TGGT1_258060, putative myosin heavy chain, Toxoplasma gondii

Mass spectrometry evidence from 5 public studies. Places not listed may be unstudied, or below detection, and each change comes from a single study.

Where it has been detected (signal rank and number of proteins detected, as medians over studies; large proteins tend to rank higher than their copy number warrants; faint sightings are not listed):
tachyzoites  rank 620 of 4400 (3 studies, 560 to 880)
cultured cells  rank 660 of 2600 (1 study)

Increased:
cultured human cells; Toxoplasma gondii infection vs uninfected: quantified only in infected (n=6)